**Bos taurus SMARCC2 – SWI/SNF related, matrix associated, actin dependent regulator of chromatin subfamily c member 2 [F1N4N6]**

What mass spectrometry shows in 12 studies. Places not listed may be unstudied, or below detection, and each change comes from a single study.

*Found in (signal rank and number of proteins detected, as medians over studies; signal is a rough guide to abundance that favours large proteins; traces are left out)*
arcuate nucleus | no. 750 of 4300 (1 study)
peripheral blood lymphocytes | no. 570 of 1900 (1 study)
MDBK cells (Bos taurus with Caprine alphaherpesvirus 1) | no. 920 of 3100 (1 study)
MDBK cells | no. 980 of 3100 (1 study)
testis | no. 1400 of 4400 (1 study)
anterior pituitary | no. 1300 of 3800 (1 study)
rumen epithelium | no. 1300 of 3000 (1 study)
cumulus cells | no. 1200 of 2100 (1 study)
myoblasts | no. 1900 of 4800 (1 study)
granulosa cells | no. 1700 of 4100 (1 study)
submandibular gland | no. 2000 of 3100 (1 study)
kidney | no. 3000 of 5200 (1 study)

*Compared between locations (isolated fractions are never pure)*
Bos taurus decellularized extracellular matrix; endometrium vs oviduct: 1.6x higher (n=10)